== CFL1 – Cofilin 1, Macaca mulatta ==

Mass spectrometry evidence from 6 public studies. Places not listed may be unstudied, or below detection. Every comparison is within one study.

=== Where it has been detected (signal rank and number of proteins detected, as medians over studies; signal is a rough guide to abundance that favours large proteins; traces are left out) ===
  thymus: #29 of 6800 (1 study)
  spleen: #44 of 6400 (1 study)
  hippocampus: #49 of 5800 (1 study)
  duodenum: #54 of 5900 (1 study)
  cecum: #60 of 6500 (1 study)
  supramarginal gyrus: #66 of 6200 (1 study)
  dorsolateral prefrontal cortex: #33 of 1100 (1 study)
  stomach: #83 of 6600 (1 study)
  uterus: #71 of 4800 (1 study)
  lung: #93 of 6200 (1 study)
  entorhinal cortex: #45 of 1300 (1 study)
  primary visual cortex: #44 of 1200 (1 study)
  aortic arch: #94 of 4800 (1 study)
  superior temporal gyrus: #100 of 6000 (1 study)
  ileocecum: #100 of 5300 (1 study)
  frontal pole: #110 of 6000 (1 study)
  skin of back: #110 of 5300 (1 study)
  adrenal gland: #140 of 7100 (1 study)
  carotid artery: #110 of 4500 (1 study)
  hypothalamus: #130 of 6100 (1 study)
  ovary: #130 of 4400 (1 study)
  femoral vein: #130 of 3300 (1 study)
  fallopian tube: #180 of 6400 (1 study)
  pituitary gland: #200 of 7200 (1 study)
  facial skin: #150 of 3400 (1 study)
  kidney: #220 of 5900 (1 study)
  femoral artery: #180 of 3500 (1 study)
  thyroid gland: #250 of 5000 (1 study)
  pancreas: #280 of 5300 (1 study)
  liver: #320 of 4900 (1 study)
  skeletal muscle: #250 of 2000 (1 study)
  seminal plasma: #260 of 1600 (1 study)
  heart: #560 of 3300 (1 study)
  cerebrospinal fluid: #270 of 750 (1 study)

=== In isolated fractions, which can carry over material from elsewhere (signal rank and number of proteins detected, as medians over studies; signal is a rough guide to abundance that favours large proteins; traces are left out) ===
  prefrontal cortex, heat-stable fraction: #50 of 1200 (1 study)

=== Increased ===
  albumin-depleted amniotic fluid from pregnant rhesus macaques | gestation day 110 vs day 85 | 1.6-fold (n=7)